Title: Plasmodium falciparum PF3D7_0524400 Ribosome-interacting GTPase 1, putative

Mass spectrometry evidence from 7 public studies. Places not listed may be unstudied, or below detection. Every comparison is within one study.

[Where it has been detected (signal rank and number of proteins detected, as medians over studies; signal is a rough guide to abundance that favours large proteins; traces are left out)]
asexual blood stage (Plasmodium falciparum with Homo sapiens)  no. 390 of 5900 (1 study)
cultured cells  no. 900 of 3800 (2 studies, 690 to 1100)
gametocytes  no. 1100 of 3300 (2 studies, 770 to 1500)
stage V gametocytes  no. 1000 of 2300 (1 study)
cultured cells (Plasmodium falciparum with Homo sapiens)  no. 1400 of 2500 (1 study)

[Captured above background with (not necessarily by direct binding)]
PfAP2-P-3HA pull-down vs control pull-down [anti-HA immunoprecipitates from Plasmodium falciparum DiCre clone II3 parasites in human erythrocytes at 16 h post-invasion]: quantified only in PfAP2-P-3HA IP (n=3)